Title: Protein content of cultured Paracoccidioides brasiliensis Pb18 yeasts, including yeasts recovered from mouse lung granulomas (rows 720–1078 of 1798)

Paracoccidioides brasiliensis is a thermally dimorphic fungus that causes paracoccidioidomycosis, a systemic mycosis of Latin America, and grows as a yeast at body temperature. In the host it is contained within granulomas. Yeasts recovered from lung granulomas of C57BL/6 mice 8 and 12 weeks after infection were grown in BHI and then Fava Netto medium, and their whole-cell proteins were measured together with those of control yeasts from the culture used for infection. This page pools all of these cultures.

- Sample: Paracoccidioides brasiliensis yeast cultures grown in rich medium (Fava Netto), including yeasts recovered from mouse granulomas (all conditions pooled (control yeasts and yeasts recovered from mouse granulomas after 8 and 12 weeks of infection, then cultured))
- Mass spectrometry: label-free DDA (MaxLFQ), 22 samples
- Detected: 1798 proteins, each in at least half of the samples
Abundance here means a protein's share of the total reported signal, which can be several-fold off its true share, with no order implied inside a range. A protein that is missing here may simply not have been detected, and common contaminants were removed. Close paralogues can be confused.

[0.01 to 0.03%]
gene,description
AIM41,Altered inheritance of mitochondria protein 41
BNA1,"3-hydroxyanthranilate 3,4-dioxygenase"
BNA5,Kynureninase
LAP1,Leucine aminopeptidase 1
MDE1,Methylthioribulose-1-phosphate dehydratase
MEF2,"Ribosome-releasing factor 2, mitochondrial"
PADG_00050,T-complex protein 1 subunit delta
PADG_00051,26S protease regulatory subunit 7
PADG_00111,Fe2OG dioxygenase domain-containing protein
PADG_00125,Grx4 family monothiol glutaredoxin
PADG_00175,Anoctamin dimerisation domain-containing protein
PADG_00187,V-SNARE coiled-coil homology domain-containing protein
PADG_00207,J domain-containing protein
PADG_00254,3-oxoacyl-[acyl-carrier-protein] reductase
PADG_00255,3-hydroxyacyl-[acyl-carrier-protein] dehydratase
PADG_00270,Uncharacterized protein
PADG_00288,NADH-ubiquinone oxidoreductase 21 kDa subunit
PADG_00307,Omp85 domain-containing protein
PADG_00322,Phosphoribosyltransferase domain-containing protein
PADG_00342,Eukaryotic translation initiation factor 3 subunit L
PADG_00344,Fe-S_biosyn domain-containing protein
PADG_00355,Mitochondrial ribosomal protein MRP51
PADG_00388,Cytochrome oxidase c assembly-domain-containing protein
PADG_00424,Importin N-terminal domain-containing protein
PADG_00454,Rhodanese domain-containing protein
PADG_00455,Protein arginine methyltransferase NDUFAF7
PADG_00496,Globin-sensor domain-containing protein
PADG_00507,NAK/BIKE protein kinase
PADG_00519,AP-1 complex subunit gamma
PADG_00530,Chalcone_isomerase domain-containing protein
PADG_00546,Ketoreductase domain-containing protein
PADG_00549,Dolichol-phosphate mannosyltransferase subunit 1
PADG_00577,Electron transfer flavoprotein-ubiquinone oxidoreductase
PADG_00580,DAO domain-containing protein
PADG_00599,26S protease regulatory subunit 6A
PADG_00608,Formyl-CoA transferase
PADG_00627,Large ribosomal subunit protein mL49
PADG_00637,Arginase
PADG_00643,Methylglutaconyl-CoA hydratase
PADG_00670,Methyltransferase domain-containing protein
PADG_00690,Altered inheritance of mitochondria protein 21
PADG_00694,ANK_REP_REGION domain-containing protein
PADG_00718,Histone chaperone
PADG_00734,Urea carboxylase
PADG_00735,Lactam utilization protein lamB
PADG_00745,Acyl-CoA thioesterase II
PADG_00760,Autophagy-related protein 27
PADG_00809,UBC core domain-containing protein
PADG_00814,Branchpoint-bridging protein
PADG_00822,Glutaminase
PADG_00828,Uncharacterized protein
PADG_00834,RNA helicase
PADG_00873,Histone H3
PADG_00898,Vesicular-fusion protein SEC18
PADG_00922,Uncharacterized protein
PADG_00994,Chitinase
PADG_01002,PHB domain-containing protein
PADG_01026,60S ribosomal protein L43
PADG_01071,GST N-terminal domain-containing protein
PADG_01152,Actin cytoskeleton-regulatory complex protein PAN1
PADG_01159,Uridylate kinase
PADG_01180,UBX domain-containing protein
PADG_01191,RanBD1 domain-containing protein
PADG_01263,Manganese/iron superoxide dismutase C-terminal domain-containing protein
PADG_01303,ABC transporter domain-containing protein
PADG_01406,Phenylalanyl-tRNA synthetase beta subunit
PADG_01418,Cysteine dioxygenase
PADG_01426,MR_MLE domain-containing protein
PADG_01488,Thiol methyltransferase
PADG_01519,Oxidored_FMN domain-containing protein
PADG_01528,Endoplasmic reticulum vesicle protein 25
PADG_01555,Sorting nexin-4
PADG_01558,Histidine--tRNA ligase
PADG_01567,PX domain-containing protein
PADG_01617,HPt domain-containing protein
PADG_01626,Ferroxidase
PADG_01644,t-SNARE coiled-coil homology domain-containing protein
PADG_01646,RuvB-like helicase
PADG_01649,S5A_REDUCTASE domain-containing protein
PADG_01682,Charged multivesicular body protein 5
PADG_01688,DlpA domain-containing protein
PADG_01703,V-type proton ATPase subunit a
PADG_01846,HTH La-type RNA-binding domain-containing protein
PADG_01853,Tim44 domain-containing protein
PADG_01891,Translation initiation factor RLI1
PADG_01941,"Respiratory supercomplex factor 1, mitochondrial"
PADG_01965,dynamin GTPase
PADG_01992,Mitochondrial-processing peptidase subunit alpha
PADG_01999,Small nuclear ribonucleoprotein Sm D3
PADG_02037,DUF1682 domain-containing protein
PADG_02114,CREG-like beta-barrel domain-containing protein
PADG_02132,Mannose-6-phosphate isomerase
PADG_02153,Mitogen-activated protein kinase
PADG_02157,Endocytosis protein 3
PADG_02212,Serine/threonine-protein phosphatase
PADG_02222,NADH dehydrogenase [ubiquinone] 1 alpha subcomplex subunit
PADG_02300,PPM-type phosphatase domain-containing protein
PADG_02339,mRNA export factor
PADG_02347,Carboxypeptidase D
PADG_02401,Actin-related protein 2/3 complex subunit 3
PADG_02443,Carbamoyl-phosphate synthase arginine-specific large chain
PADG_02456,cystathionine gamma-lyase
PADG_02468,"ATP synthase subunit e, mitochondrial"
PADG_02495,RNA helicase
PADG_02501,PWWP domain-containing protein
PADG_02588,Protein phosphatase PP2A regulatory subunit B
PADG_02619,Translocation protein sec72
PADG_02640,ABC transporter ATP-binding protein ARB1
PADG_02650,MARVEL domain-containing protein
PADG_02656,Vacuolar protein sorting-associated protein 17
PADG_02678,Methyltransferase type 11 domain-containing protein
PADG_02701,Ferrochelatase
PADG_02719,Methionine adenosyltransferase 2 subunit beta
PADG_02728,Sulfite oxidase
PADG_02763,Cyclin-dependent kinases regulatory subunit
PADG_02777,Threonine synthase
PADG_02800,Adenylyl cyclase-associated protein
PADG_02858,Uncharacterized protein
PADG_02860,GOLD domain-containing protein
PADG_02865,RNB domain-containing protein
PADG_02932,SCP domain-containing protein
PADG_02968,Proton-translocating NAD(P)(+) transhydrogenase
PADG_02996,LsmAD domain-containing protein
PADG_03005,Topoisomerase I damage affected protein 2
PADG_03018,RRM domain-containing protein
PADG_03042,Glycylpeptide N-tetradecanoyltransferase
PADG_03045,AB hydrolase-1 domain-containing protein
PADG_03060,Tyrosine--tRNA ligase
PADG_03099,Aldedh domain-containing protein
PADG_03106,Dolichyl-diphosphooligosaccharide--protein glycosyltransferase subunit 2
PADG_03115,HYPK_UBA domain-containing protein
PADG_03121,Polysacc_synt_4 domain-containing protein
PADG_03135,Uncharacterized protein
PADG_03169,"Alpha-1,3-glucan synthase"
PADG_03225,Acyl-CoA desaturase
PADG_03238,Chaperone DnaJ
PADG_03244,5-deoxynucleotidase
PADG_03276,S-(hydroxymethyl)glutathione dehydrogenase
PADG_03330,Uncharacterized protein
PADG_03397,DNA-directed RNA polymerase
PADG_03417,t-SNARE coiled-coil homology domain-containing protein
PADG_03441,CCT-alpha
PADG_03449,Isopentenyl-diphosphate Delta-isomerase
PADG_03454,AA_permease domain-containing protein
PADG_03508,Peptide-methionine (R)-S-oxide reductase
PADG_03545,SSD domain-containing protein
PADG_03551,F-actin-capping protein subunit alpha
PADG_03602,Cytochrome b5 heme-binding domain-containing protein
PADG_03652,AD domain-containing protein
PADG_03680,Proteasome subunit beta
PADG_03684,DUF1750-domain-containing protein
PADG_03686,Aspartate aminotransferase
PADG_03687,LEM-like domain-containing protein
PADG_03689,Tyrosine--tRNA ligase
PADG_03715,Peptidylprolyl isomerase
PADG_03720,MICOS complex subunit
PADG_03747,Alternative oxidase
PADG_03781,60S ribosomal protein L30
PADG_03788,RRM domain-containing protein
PADG_03793,Dolichyl-diphosphooligosaccharide--protein glycosyltransferase subunit 1
PADG_03830,WD_REPEATS_REGION domain-containing protein
PADG_03836,RRM domain-containing protein
PADG_03839,Actin-related protein 4
PADG_03844,SHNi-TPR domain-containing protein
PADG_03852,Nfu_N domain-containing protein
PADG_03924,PRA1 family protein
PADG_03959,Actin-related protein 2/3 complex subunit
PADG_03964,FAA_hydrolase domain-containing protein
PADG_03965,Proteasome subunit beta
PADG_04032,Uroporphyrinogen decarboxylase
PADG_04055,Calcium-transporting ATPase
PADG_04067,Proteasome subunit beta
PADG_04083,Protein-synthesizing GTPase
PADG_04107,U6 snRNA-associated Sm-like protein LSm6
PADG_04108,Mitochondrial pyruvate carrier
PADG_04125,Mitochondrial presequence protease
PADG_04142,FAA_hydrolase domain-containing protein
PADG_04160,Letm1 RBD domain-containing protein
PADG_04169,ATP-dependent Clp protease proteolytic subunit
PADG_04193,Cystathionine beta-synthase
PADG_04200,Glucose-6-phosphate 1-dehydrogenase
PADG_04222,Multiprotein-bridging factor 1
PADG_04234,PCI domain-containing protein
PADG_04311,CCHC-type domain-containing protein
PADG_04322,Rieske domain-containing protein
PADG_04367,Amidase domain-containing protein
PADG_04402,60S ribosomal protein L34-A
PADG_04416,GH16 domain-containing protein
PADG_04419,Proline dehydrogenase
PADG_04441,Nsp1_C domain-containing protein
PADG_04450,Histone deacetylase
PADG_04451,26S proteasome regulatory subunit RPN11
PADG_04487,Chorismate synthase
PADG_04497,Mannan polymerase II complex ANP1 subunit
PADG_04510,Ribonucleoside-diphosphate reductase
PADG_04687,Glucose 1-dehydrogenase
PADG_04761,Mannosyl-oligosaccharide glucosidase
PADG_04767,Cleft lip and palate transmembrane protein 1
PADG_04818,RanBD1 domain-containing protein
PADG_04852,ENTH domain-containing protein
PADG_04863,Leucyl-tRNA synthetase
PADG_04883,Protein transport protein SEC24
PADG_04911,BolA protein
PADG_04952,AAA domain-containing protein
PADG_04959,PX domain-containing protein
PADG_04962,Aspartate--tRNA ligase
PADG_04965,Coatomer subunit gamma
PADG_04989,D-ribose-5-phosphate ketol-isomerase
PADG_05024,Synaptobrevin homolog YKT6
PADG_05025,Ribosomal protein L24
PADG_05075,Mitochondrial import receptor subunit TOM20
PADG_05118,Eukaryotic translation initiation factor 3 subunit K
PADG_05139,Uncharacterized protein
PADG_05303,KRE9 domain-containing protein
PADG_05308,Type 2A phosphatase activator TIP41
PADG_05310,Leukotriene A(4) hydrolase
PADG_05335,Iron-sulfur cluster assembly protein
PADG_05369,Cell division control protein 42
PADG_05377,PUM-HD domain-containing protein
PADG_05392,Ubiquitin carboxyl-terminal hydrolase
PADG_05393,mRNA decapping hydrolase
PADG_05403,"NADH dehydrogenase [ubiquinone] iron-sulfur protein 4, mitochondrial"
PADG_05419,UDP-glucose 4-epimerase
PADG_05452,DUF221 domain-containing protein
PADG_05492,Oxidoreductase
PADG_05523,PKS_ER domain-containing protein
PADG_05560,26S proteasome regulatory subunit RPN1
PADG_05572,Survival factor 1
PADG_05573,Ribosomal protein L11
PADG_05587,RRM domain-containing protein
PADG_05590,Protein kinase C
PADG_05701,Non-reducing end beta-L-arabinofuranosidase-like GH127 catalytic domain-containing protein
PADG_05709,Histone acetyltransferase type B subunit 2
PADG_05778,Glycogen [starch] synthase
PADG_05787,RNA helicase
PADG_05809,ABC metal ion transporter
PADG_05879,Eukaryotic peptide chain release factor subunit 1
PADG_05901,Uracil phosphoribosyltransferase
PADG_05905,Complex I-B22
PADG_05928,Tetratricopeptide repeat and J domain-containing co-chaperone DNJ1
PADG_05935,C3H1-type domain-containing protein
PADG_05940,AB hydrolase-1 domain-containing protein
PADG_06024,Eukaryotic translation initiation factor 2A
PADG_06051,PCI domain-containing protein
PADG_06060,Phosphoserine phosphatase SerB
PADG_06087,Programmed cell death protein 5
PADG_06103,Rho-GAP domain-containing protein
PADG_06112,Phosphoribosylaminoimidazole-succinocarboxamide synthase
PADG_06143,BAR domain-containing protein
PADG_06160,S1 motif domain-containing protein
PADG_06215,"Homoaconitase, mitochondrial"
PADG_06243,Gti1/Pac2 family protein
PADG_06249,Glutamine--tRNA ligase
PADG_06279,"Mitochondrial zinc maintenance protein 1, mitochondrial"
PADG_06294,Fes1 domain-containing protein
PADG_06345,AMP-binding domain-containing protein
PADG_06359,Bleomycin hydrolase
PADG_06425,Enoyl-CoA hydratase
PADG_06438,Chitin synthase
PADG_06490,Formamidase
PADG_06585,GMP synthase [glutamine-hydrolyzing]
PADG_06648,Importin N-terminal domain-containing protein
PADG_06655,Coatomer subunit delta
PADG_06768,Histone-glutamine methyltransferase
PADG_06793,Endoplasmic reticulum transmembrane protein
PADG_06843,V-type proton ATPase subunit
PADG_06851,PCI domain-containing protein
PADG_06945,GYF domain-containing protein
PADG_06997,RRM domain-containing protein
PADG_07019,Translocation protein SEC62
PADG_07029,Acetylornithine transaminase
PADG_07067,Endoplasmic reticulum protein
PADG_07085,Transcriptional adapter 2-alpha
PADG_07146,Pyrroline-5-carboxylate reductase
PADG_07153,Mitochondrial import inner membrane translocase subunit
PADG_07214,Precorrin-2 dehydrogenase
PADG_07241,Dihydroxy-acid dehydratase
PADG_07285,RRM domain-containing protein
PADG_07287,WD_REPEATS_REGION domain-containing protein
PADG_07288,Polyubiquitin binding protein (Doa1/Ufd3)
PADG_07375,Dolichyl-diphosphooligosaccharide--protein glycosyltransferase subunit WBP1
PADG_07376,Cytochrome c oxidase assembly protein
PADG_07414,AT hook domain-containing protein
PADG_07427,Serine/threonine-protein phosphatase
PADG_07432,Uncharacterized protein
PADG_07448,Cysteinyl-tRNA synthetase
PADG_07520,Ca3427-like PBP 2 domain-containing protein
PADG_07558,Ubiquitinyl hydrolase 1
PADG_07559,GOLD domain-containing protein
PADG_07582,Phenylalanine--tRNA ligase
PADG_07590,ENTH domain-containing protein
PADG_07626,Maintenance of telomere capping protein 1
PADG_07627,Carboxymuconolactone decarboxylase-like domain-containing protein
PADG_07652,CAMK/CAMK1/CAMK1-CMK protein kinase
PADG_07659,t-SNARE coiled-coil homology domain-containing protein
PADG_07667,SF3b1 domain-containing protein
PADG_07678,U2 snRNP auxiliary factor large subunit
PADG_07733,Arp2/3 complex 34 kDa subunit
PADG_07756,F-actin-capping protein subunit beta
PADG_07783,APH domain-containing protein
PADG_07804,Protein transport protein SEC23
PADG_07810,Vta1 C-terminal domain-containing protein
PADG_07835,Replication protein A subunit
PADG_07841,Oligosaccharyl transferase subunit
PADG_07895,Eukaryotic translation initiation factor 5B
PADG_07930,Actin-related protein 2/3 complex subunit 4
PADG_07948,"Altered inheritance of mitochondria protein 13, mitochondrial"
PADG_08018,Glycerol-3-phosphate dehydrogenase
PADG_08037,Velvet domain-containing protein
PADG_08087,Proteasome subunit beta
PADG_08095,26S proteasome regulatory subunit rpn-8
PADG_08108,Coproporphyrinogen oxidase
PADG_08120,Glucosamine 6-phosphate N-acetyltransferase
PADG_08188,Vacuolar-sorting protein snf7
PADG_08216,"NADH-ubiquinone oxidoreductase 23 kDa subunit, mitochondrial"
PADG_08234,T-complex protein 1 subunit eta
PADG_08240,Importin N-terminal domain-containing protein
PADG_08242,"Aconitate hydratase, mitochondrial"
PADG_08250,PPM-type phosphatase domain-containing protein
PADG_08270,C2H2-type domain-containing protein
PADG_08288,t-SNARE coiled-coil homology domain-containing protein
PADG_08305,KH domain-containing protein
PADG_08332,GOLD domain-containing protein
PADG_08388,CID domain-containing protein
PADG_08413,Tubulin alpha chain
PADG_08423,RuvB-like helicase
PADG_08442,Proteasome subunit alpha type
PADG_08446,NAD(P)-binding domain-containing protein
PADG_08474,GDP-mannose pyrophosphorylase
PADG_08480,RING-type domain-containing protein
PADG_08483,Chromo domain-containing protein
PADG_08508,Aminotran_1_2 domain-containing protein
PADG_08510,Peroxisomal biogenesis factor 11
PADG_08569,Rhodanese domain-containing protein
PADG_08590,BolA protein
PADG_08592,Eukaryotic translation initiation factor 4E-1
PADG_08599,J domain-containing protein
PADG_08635,ATPase
PADG_08640,DUF1774-domain-containing protein
PADG_08646,Class E vacuolar protein-sorting machinery protein HSE1
PADG_08648,D-3-phosphoglycerate dehydrogenase
PADG_08662,Cystathionine beta-lyase
PADG_11101,RRM domain-containing protein
PADG_11128,AAA domain-containing protein
PADG_11253,ATP-dependent RNA helicase DBP2
PADG_11296,Ribose-phosphate diphosphokinase
PADG_11735,PH domain-containing protein
PADG_11822,Importin N-terminal domain-containing protein
PADG_12029,PCI domain-containing protein
PADG_12144,GTP_CH_N domain-containing protein
PADG_12196,Nucleolar protein 58
PADG_12214,PKS_ER domain-containing protein
PADG_12279,Homoserine O-acetyltransferase
PADG_12373,40S ribosomal protein S30
PADG_12469,PCI domain-containing protein
PEPP,Probable Xaa-Pro aminopeptidase PEPP
PRT1,Eukaryotic translation initiation factor 3 subunit B
TIF34,Eukaryotic translation initiation factor 3 subunit I
VPS10,Vacuolar protein sorting/targeting protein 10